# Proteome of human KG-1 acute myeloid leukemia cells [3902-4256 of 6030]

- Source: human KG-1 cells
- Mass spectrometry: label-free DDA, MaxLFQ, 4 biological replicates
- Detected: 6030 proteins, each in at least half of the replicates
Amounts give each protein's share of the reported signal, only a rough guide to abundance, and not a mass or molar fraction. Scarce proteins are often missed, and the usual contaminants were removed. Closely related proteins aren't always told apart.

{"gene_name": "DSN1", "amount (ppm)": 16}
{"gene_name": "NCF2", "amount (ppm)": 16}
{"gene_name": "PPP3CB", "amount (ppm)": 16}
{"gene_name": "CDYL", "amount (ppm)": 16}
{"gene_name": "SLC25A32", "amount (ppm)": 16}
{"gene_name": "GOLGA7", "amount (ppm)": 16}
{"gene_name": "CHD7", "amount (ppm)": 16}
{"gene_name": "ERC1", "amount (ppm)": 16}
{"gene_name": "SEMA4D", "amount (ppm)": 16}
{"gene_name": "HERC1", "amount (ppm)": 16}
{"gene_name": "SMG7", "amount (ppm)": 16}
{"gene_name": "COMMD8", "amount (ppm)": 16}
{"gene_name": "CRAT", "amount (ppm)": 16}
{"gene_name": "MED12", "amount (ppm)": 16}
{"gene_name": "SLC39A10", "amount (ppm)": 16}
{"gene_name": "COMMD10", "amount (ppm)": 16}
{"gene_name": "MECR", "amount (ppm)": 16}
{"gene_name": "MBD2", "amount (ppm)": 16}
{"gene_name": "DMAC1", "amount (ppm)": 16}
{"gene_name": "ERCC6L", "amount (ppm)": 16}
{"gene_name": "CYBC1", "amount (ppm)": 16}
{"gene_name": "DMAC2", "amount (ppm)": 16}
{"gene_name": "LMF2", "amount (ppm)": 16}
{"gene_name": "SCAF1", "amount (ppm)": 16}
{"gene_name": "RAP1A", "amount (ppm)": 16}
{"gene_name": "SMYD3", "amount (ppm)": 16}
{"gene_name": "GOLGA4", "amount (ppm)": 16}
{"gene_name": "CUSTOS", "amount (ppm)": 16}
{"gene_name": "PMF1", "amount (ppm)": 16}
{"gene_name": "ELOVL1", "amount (ppm)": 16}
{"gene_name": "MRM3", "amount (ppm)": 16}
{"gene_name": "FGFR1", "amount (ppm)": 16}
{"gene_name": "KATNB1", "amount (ppm)": 16}
{"gene_name": "CDCA5", "amount (ppm)": 16}
{"gene_name": "FBXO22", "amount (ppm)": 16}
{"gene_name": "METTL26", "amount (ppm)": 16}
{"gene_name": "PLSCR1", "amount (ppm)": 16}
{"gene_name": "CHMP7", "amount (ppm)": 16}
{"gene_name": "HOMER1", "amount (ppm)": 16}
{"gene_name": "MECP2", "amount (ppm)": 16}
{"gene_name": "MTMR6", "amount (ppm)": 16}
{"gene_name": "ZNF148", "amount (ppm)": 16}
{"gene_name": "GCA", "amount (ppm)": 16}
{"gene_name": "IMPACT", "amount (ppm)": 16}
{"gene_name": "EMB", "amount (ppm)": 16}
{"gene_name": "BUB1", "amount (ppm)": 16}
{"gene_name": "MRPL54", "amount (ppm)": 16}
{"gene_name": "RBM7", "amount (ppm)": 16}
{"gene_name": "OTULINL", "amount (ppm)": 16}
{"gene_name": "PDRG1", "amount (ppm)": 16}
{"gene_name": "SLC39A11", "amount (ppm)": 15}
{"gene_name": "OXSM", "amount (ppm)": 15}
{"gene_name": "PNKP", "amount (ppm)": 15}
{"gene_name": "PTGR3", "amount (ppm)": 15}
{"gene_name": "UFSP2", "amount (ppm)": 15}
{"gene_name": "MARK3", "amount (ppm)": 15}
{"gene_name": "PHKG2", "amount (ppm)": 15}
{"gene_name": "PUDP", "amount (ppm)": 15}
{"gene_name": "SPAG7", "amount (ppm)": 15}
{"gene_name": "REL", "amount (ppm)": 15}
{"gene_name": "KHNYN", "amount (ppm)": 15}
{"gene_name": "PTPRA", "amount (ppm)": 15}
{"gene_name": "TBC1D9B", "amount (ppm)": 15}
{"gene_name": "UBE2D1/UBE2D4", "amount (ppm)": 15}
{"gene_name": "SEPHS2", "amount (ppm)": 15}
{"gene_name": "RPS6KA5", "amount (ppm)": 15}
{"gene_name": "ACTR10", "amount (ppm)": 15}
{"gene_name": "SHCBP1", "amount (ppm)": 15}
{"gene_name": "NSMCE3", "amount (ppm)": 15}
{"gene_name": "MON2", "amount (ppm)": 15}
{"gene_name": "TMEM38B", "amount (ppm)": 15}
{"gene_name": "SLC19A1", "amount (ppm)": 15}
{"gene_name": "TAF5", "amount (ppm)": 15}
{"gene_name": "PDLIM5", "amount (ppm)": 15}
{"gene_name": "R3HDM1", "amount (ppm)": 15}
{"gene_name": "CRYZL1", "amount (ppm)": 15}
{"gene_name": "ZNF146", "amount (ppm)": 15}
{"gene_name": "PCNT", "amount (ppm)": 15}
{"gene_name": "SRPK2", "amount (ppm)": 15}
{"gene_name": "RBMS1", "amount (ppm)": 15}
{"gene_name": "UNG", "amount (ppm)": 15}
{"gene_name": "TAF10", "amount (ppm)": 15}
{"gene_name": "RABL3", "amount (ppm)": 15}
{"gene_name": "TMEM167A", "amount (ppm)": 15}
{"gene_name": "ZWILCH", "amount (ppm)": 15}
{"gene_name": "HDAC6", "amount (ppm)": 15}
{"gene_name": "PIKFYVE", "amount (ppm)": 15}
{"gene_name": "PAK1", "amount (ppm)": 15}
{"gene_name": "LCMT1", "amount (ppm)": 15}
{"gene_name": "TPM1", "amount (ppm)": 15}
{"gene_name": "KHDC4", "amount (ppm)": 15}
{"gene_name": "SYF2", "amount (ppm)": 15}
{"gene_name": "IBA57", "amount (ppm)": 15}
{"gene_name": "TMEM87A", "amount (ppm)": 15}
{"gene_name": "LZTFL1", "amount (ppm)": 15}
{"gene_name": "VPS8", "amount (ppm)": 15}
{"gene_name": "SKA3", "amount (ppm)": 15}
{"gene_name": "REEP4", "amount (ppm)": 15}
{"gene_name": "SCAP", "amount (ppm)": 15}
{"gene_name": "HPS6", "amount (ppm)": 15}
{"gene_name": "DNAJC21", "amount (ppm)": 15}
{"gene_name": "USP32", "amount (ppm)": 15}
{"gene_name": "TMT1A", "amount (ppm)": 15}
{"gene_name": "PNISR", "amount (ppm)": 15}
{"gene_name": "HGF", "amount (ppm)": 15}
{"gene_name": "PRKD2", "amount (ppm)": 15}
{"gene_name": "ABCD1", "amount (ppm)": 15}
{"gene_name": "NDUFB1", "amount (ppm)": 15}
{"gene_name": "GLTP", "amount (ppm)": 15}
{"gene_name": "KDM5C", "amount (ppm)": 15}
{"gene_name": "RPP38", "amount (ppm)": 15}
{"gene_name": "USE1", "amount (ppm)": 15}
{"gene_name": "PRKCB", "amount (ppm)": 15}
{"gene_name": "MRPL41", "amount (ppm)": 15}
{"gene_name": "INTS2", "amount (ppm)": 15}
{"gene_name": "MGME1", "amount (ppm)": 15}
{"gene_name": "MTMR12", "amount (ppm)": 15}
{"gene_name": "RIMOC1", "amount (ppm)": 15}
{"gene_name": "TRAPPC12", "amount (ppm)": 15}
{"gene_name": "HABP2", "amount (ppm)": 15}
{"gene_name": "SMG8", "amount (ppm)": 15}
{"gene_name": "TMEM87B", "amount (ppm)": 15}
{"gene_name": "ABI3", "amount (ppm)": 15}
{"gene_name": "NSUN4", "amount (ppm)": 15}
{"gene_name": "DNAAF10", "amount (ppm)": 15}
{"gene_name": "MVK", "amount (ppm)": 15}
{"gene_name": "DLGAP4", "amount (ppm)": 15}
{"gene_name": "TAPBPL", "amount (ppm)": 15}
{"gene_name": "RBPMS2", "amount (ppm)": 15}
{"gene_name": "PIAS1", "amount (ppm)": 15}
{"gene_name": "QSOX2", "amount (ppm)": 15}
{"gene_name": "GATA2", "amount (ppm)": 15}
{"gene_name": "PNPLA6", "amount (ppm)": 15}
{"gene_name": "NT5DC2", "amount (ppm)": 15}
{"gene_name": "GNPNAT1", "amount (ppm)": 15}
{"gene_name": "RABGGTB", "amount (ppm)": 15}
{"gene_name": "LIG4", "amount (ppm)": 15}
{"gene_name": "OSBPL3", "amount (ppm)": 15}
{"gene_name": "CDK5", "amount (ppm)": 15}
{"gene_name": "POU2F1", "amount (ppm)": 15}
{"gene_name": "ZMAT2", "amount (ppm)": 15}
{"gene_name": "SETD2", "amount (ppm)": 15}
{"gene_name": "NEU1", "amount (ppm)": 15}
{"gene_name": "CEP41", "amount (ppm)": 15}
{"gene_name": "IVNS1ABP", "amount (ppm)": 15}
{"gene_name": "EPDR1", "amount (ppm)": 15}
{"gene_name": "NUDT16", "amount (ppm)": 15}
{"gene_name": "GTF3A", "amount (ppm)": 15}
{"gene_name": "MICOS10", "amount (ppm)": 15}
{"gene_name": "FAM210A", "amount (ppm)": 15}
{"gene_name": "MNAT1", "amount (ppm)": 14}
{"gene_name": "COG1", "amount (ppm)": 14}
{"gene_name": "AKAP13", "amount (ppm)": 14}
{"gene_name": "PSEN1", "amount (ppm)": 14}
{"gene_name": "KLC4", "amount (ppm)": 14}
{"gene_name": "STMN3", "amount (ppm)": 14}
{"gene_name": "COMMD5", "amount (ppm)": 14}
{"gene_name": "SYNRG", "amount (ppm)": 14}
{"gene_name": "PBX2", "amount (ppm)": 14}
{"gene_name": "BRD7", "amount (ppm)": 14}
{"gene_name": "CBFA2T2", "amount (ppm)": 14}
{"gene_name": "SLC25A40", "amount (ppm)": 14}
{"gene_name": "BCL2", "amount (ppm)": 14}
{"gene_name": "PPP2R5A", "amount (ppm)": 14}
{"gene_name": "QRSL1", "amount (ppm)": 14}
{"gene_name": "XYLT1", "amount (ppm)": 14}
{"gene_name": "NADSYN1", "amount (ppm)": 14}
{"gene_name": "EPM2AIP1", "amount (ppm)": 14}
{"gene_name": "BRAP", "amount (ppm)": 14}
{"gene_name": "MTF2", "amount (ppm)": 14}
{"gene_name": "FBXW9", "amount (ppm)": 14}
{"gene_name": "PRKCI", "amount (ppm)": 14}
{"gene_name": "JARID2", "amount (ppm)": 14}
{"gene_name": "PMS2", "amount (ppm)": 14}
{"gene_name": "DDA1", "amount (ppm)": 14}
{"gene_name": "KDM3A", "amount (ppm)": 14}
{"gene_name": "RNASEL", "amount (ppm)": 14}
{"gene_name": "CARD19", "amount (ppm)": 14}
{"gene_name": "PHF14", "amount (ppm)": 14}
{"gene_name": "NME6", "amount (ppm)": 14}
{"gene_name": "ECD", "amount (ppm)": 14}
{"gene_name": "JMJD6", "amount (ppm)": 14}
{"gene_name": "PLCB3", "amount (ppm)": 14}
{"gene_name": "GEMIN6", "amount (ppm)": 14}
{"gene_name": "DHRS4", "amount (ppm)": 14}
{"gene_name": "UNC119B", "amount (ppm)": 14}
{"gene_name": "EPG5", "amount (ppm)": 14}
{"gene_name": "ZNF592", "amount (ppm)": 14}
{"gene_name": "UBXN6", "amount (ppm)": 14}
{"gene_name": "ERCC5", "amount (ppm)": 14}
{"gene_name": "ANKZF1", "amount (ppm)": 14}
{"gene_name": "SLC25A4", "amount (ppm)": 14}
{"gene_name": "PHF8", "amount (ppm)": 14}
{"gene_name": "TIMELESS", "amount (ppm)": 14}
{"gene_name": "MLLT1", "amount (ppm)": 14}
{"gene_name": "LAIR1", "amount (ppm)": 14}
{"gene_name": "FUNDC2", "amount (ppm)": 14}
{"gene_name": "WASH3P/WASH2P/WASHC1", "amount (ppm)": 14}
{"gene_name": "ZWINT", "amount (ppm)": 14}
{"gene_name": "TRAF5", "amount (ppm)": 14}
{"gene_name": "ZNF593", "amount (ppm)": 14}
{"gene_name": "COMMD1", "amount (ppm)": 14}
{"gene_name": "NUDT15", "amount (ppm)": 14}
{"gene_name": "NMNAT3", "amount (ppm)": 14}
{"gene_name": "TP53BP2", "amount (ppm)": 14}
{"gene_name": "SETMAR", "amount (ppm)": 14}
{"gene_name": "NHERF2", "amount (ppm)": 14}
{"gene_name": "SIRT2", "amount (ppm)": 14}
{"gene_name": "WDR91", "amount (ppm)": 14}
{"gene_name": "COQ6", "amount (ppm)": 14}
{"gene_name": "IFRD2", "amount (ppm)": 14}
{"gene_name": "HAUS1", "amount (ppm)": 14}
{"gene_name": "NOTCH1", "amount (ppm)": 14}
{"gene_name": "CERS6", "amount (ppm)": 14}
{"gene_name": "MED28", "amount (ppm)": 14}
{"gene_name": "GPALPP1", "amount (ppm)": 14}
{"gene_name": "PRKAR2B", "amount (ppm)": 14}
{"gene_name": "CENPE", "amount (ppm)": 14}
{"gene_name": "ERI1", "amount (ppm)": 14}
{"gene_name": "IFIT3", "amount (ppm)": 14}
{"gene_name": "GPATCH8", "amount (ppm)": 14}
{"gene_name": "CHD3", "amount (ppm)": 14}
{"gene_name": "DNASE2", "amount (ppm)": 14}
{"gene_name": "GOLGA5", "amount (ppm)": 14}
{"gene_name": "EHHADH", "amount (ppm)": 14}
{"gene_name": "SEC24D", "amount (ppm)": 14}
{"gene_name": "MED15", "amount (ppm)": 14}
{"gene_name": "CEP43", "amount (ppm)": 14}
{"gene_name": "RSRC2", "amount (ppm)": 14}
{"gene_name": "SLC5A6", "amount (ppm)": 14}
{"gene_name": "STX12", "amount (ppm)": 14}
{"gene_name": "CLP1", "amount (ppm)": 14}
{"gene_name": "PTPMT1", "amount (ppm)": 14}
{"gene_name": "PAXIP1", "amount (ppm)": 14}
{"gene_name": "SHKBP1", "amount (ppm)": 14}
{"gene_name": "LLPH", "amount (ppm)": 14}
{"gene_name": "CTU1", "amount (ppm)": 14}
{"gene_name": "BUD13", "amount (ppm)": 14}
{"gene_name": "ITM2B", "amount (ppm)": 14}
{"gene_name": "TNFAIP8", "amount (ppm)": 14}
{"gene_name": "FOXJ3", "amount (ppm)": 14}
{"gene_name": "TUBB3", "amount (ppm)": 14}
{"gene_name": "COX8A", "amount (ppm)": 14}
{"gene_name": "CENPC", "amount (ppm)": 14}
{"gene_name": "CYB5R4", "amount (ppm)": 13}
{"gene_name": "SCFD2", "amount (ppm)": 13}
{"gene_name": "ADO", "amount (ppm)": 13}
{"gene_name": "LRSAM1", "amount (ppm)": 13}
{"gene_name": "RUNX2", "amount (ppm)": 13}
{"gene_name": "AFTPH", "amount (ppm)": 13}
{"gene_name": "SDSL", "amount (ppm)": 13}
{"gene_name": "FKBPL", "amount (ppm)": 13}
{"gene_name": "PRC1", "amount (ppm)": 13}
{"gene_name": "SETD1A", "amount (ppm)": 13}
{"gene_name": "MIS18BP1", "amount (ppm)": 13}
{"gene_name": "SAMD1", "amount (ppm)": 13}
{"gene_name": "NOA1", "amount (ppm)": 13}
{"gene_name": "NPC1", "amount (ppm)": 13}
{"gene_name": "AGTRAP", "amount (ppm)": 13}
{"gene_name": "PRKAB1", "amount (ppm)": 13}
{"gene_name": "TJAP1", "amount (ppm)": 13}
{"gene_name": "TRIAP1", "amount (ppm)": 13}
{"gene_name": "ATAD2B", "amount (ppm)": 13}
{"gene_name": "TRIM27", "amount (ppm)": 13}
{"gene_name": "CAMSAP1", "amount (ppm)": 13}
{"gene_name": "GIPC1", "amount (ppm)": 13}
{"gene_name": "DUS2", "amount (ppm)": 13}
{"gene_name": "METTL16", "amount (ppm)": 13}
{"gene_name": "REPIN1", "amount (ppm)": 13}
{"gene_name": "PPP6R2", "amount (ppm)": 13}
{"gene_name": "STX3", "amount (ppm)": 13}
{"gene_name": "CIZ1", "amount (ppm)": 13}
{"gene_name": "ENDOG", "amount (ppm)": 13}
{"gene_name": "HSPA13", "amount (ppm)": 13}
{"gene_name": "GBP5", "amount (ppm)": 13}
{"gene_name": "PPP2R5E", "amount (ppm)": 13}
{"gene_name": "ITPRIP", "amount (ppm)": 13}
{"gene_name": "MRPL22", "amount (ppm)": 13}
{"gene_name": "GATB", "amount (ppm)": 13}
{"gene_name": "GOLPH3L", "amount (ppm)": 13}
{"gene_name": "G6PC3", "amount (ppm)": 13}
{"gene_name": "PHC2", "amount (ppm)": 13}
{"gene_name": "RALB", "amount (ppm)": 13}
{"gene_name": "HINT3", "amount (ppm)": 13}
{"gene_name": "MTNAP1", "amount (ppm)": 13}
{"gene_name": "SCAMP4", "amount (ppm)": 13}
{"gene_name": "STX18", "amount (ppm)": 13}
{"gene_name": "CCDC90B", "amount (ppm)": 13}
{"gene_name": "TMED8", "amount (ppm)": 13}
{"gene_name": "MYO1B", "amount (ppm)": 13}
{"gene_name": "PARP2", "amount (ppm)": 13}
{"gene_name": "PEX5", "amount (ppm)": 13}
{"gene_name": "CENPB", "amount (ppm)": 13}
{"gene_name": "NAA16", "amount (ppm)": 13}
{"gene_name": "HECTD3", "amount (ppm)": 13}
{"gene_name": "TCF20", "amount (ppm)": 13}
{"gene_name": "NHSL2", "amount (ppm)": 13}
{"gene_name": "CTU2", "amount (ppm)": 13}
{"gene_name": "EPSTI1", "amount (ppm)": 13}
{"gene_name": "SFXN2", "amount (ppm)": 13}
{"gene_name": "NRBF2", "amount (ppm)": 13}
{"gene_name": "GTF2H4", "amount (ppm)": 13}
{"gene_name": "ARAP3", "amount (ppm)": 13}
{"gene_name": "MAN2A1", "amount (ppm)": 13}
{"gene_name": "GIMAP1", "amount (ppm)": 13}
{"gene_name": "YDJC", "amount (ppm)": 13}
{"gene_name": "PKMYT1", "amount (ppm)": 13}
{"gene_name": "ACE", "amount (ppm)": 13}
{"gene_name": "STX17", "amount (ppm)": 13}
{"gene_name": "GHITM", "amount (ppm)": 13}
{"gene_name": "ZFP91", "amount (ppm)": 13}
{"gene_name": "MED4", "amount (ppm)": 13}
{"gene_name": "DGKA", "amount (ppm)": 13}
{"gene_name": "TRAPPC13", "amount (ppm)": 13}
{"gene_name": "WIPI2", "amount (ppm)": 13}
{"gene_name": "RASA3", "amount (ppm)": 13}
{"gene_name": "CGREF1", "amount (ppm)": 13}
{"gene_name": "TBC1D24", "amount (ppm)": 13}
{"gene_name": "TRAPPC4", "amount (ppm)": 13}
{"gene_name": "NFRKB", "amount (ppm)": 13}
{"gene_name": "CLEC2B", "amount (ppm)": 13}
{"gene_name": "RAD51AP1", "amount (ppm)": 13}
{"gene_name": "ZNF574", "amount (ppm)": 13}
{"gene_name": "PAK4", "amount (ppm)": 13}
{"gene_name": "MAP3K20", "amount (ppm)": 13}
{"gene_name": "SYVN1", "amount (ppm)": 13}
{"gene_name": "CLYBL", "amount (ppm)": 13}
{"gene_name": "EHBP1L1", "amount (ppm)": 13}
{"gene_name": "RRAGA/RRAGB", "amount (ppm)": 13}
{"gene_name": "DHX34", "amount (ppm)": 13}
{"gene_name": "CD63", "amount (ppm)": 13}
{"gene_name": "PDCD2", "amount (ppm)": 13}
{"gene_name": "RPS6KB1", "amount (ppm)": 13}
{"gene_name": "UBL7", "amount (ppm)": 13}
{"gene_name": "QPRT", "amount (ppm)": 13}
{"gene_name": "UBAC2", "amount (ppm)": 13}
{"gene_name": "H6PD", "amount (ppm)": 13}
{"gene_name": "CHUK", "amount (ppm)": 13}
{"gene_name": "KTI12", "amount (ppm)": 13}
{"gene_name": "GPSM3", "amount (ppm)": 13}
{"gene_name": "MRPS33", "amount (ppm)": 13}
{"gene_name": "UTRN", "amount (ppm)": 13}
{"gene_name": "MPHOSPH6", "amount (ppm)": 13}
{"gene_name": "SYNJ2BP", "amount (ppm)": 13}
{"gene_name": "FYCO1", "amount (ppm)": 13}
{"gene_name": "HARS2", "amount (ppm)": 13}
{"gene_name": "PI4KB", "amount (ppm)": 13}
{"gene_name": "KIF21A", "amount (ppm)": 13}
{"gene_name": "RAD51", "amount (ppm)": 13}
{"gene_name": "UBE2R2", "amount (ppm)": 13}
{"gene_name": "NCAPH2", "amount (ppm)": 13}
{"gene_name": "MTIF3", "amount (ppm)": 13}
{"gene_name": "WDR37", "amount (ppm)": 13}
{"gene_name": "USP22", "amount (ppm)": 13}
{"gene_name": "EVI2B", "amount (ppm)": 13}